Title: Danio rerio Elastin microfibril interfacer 2b (emilin2b)

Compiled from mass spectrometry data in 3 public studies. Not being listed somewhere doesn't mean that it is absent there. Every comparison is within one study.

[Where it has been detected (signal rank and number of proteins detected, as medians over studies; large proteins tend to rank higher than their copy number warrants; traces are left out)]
- larval trunk [no. 2400 of 5700 (1 study)]
- larva [no. 2600 of 6000 (1 study)]
- embryo [no. 3200 of 7700 (1 study)]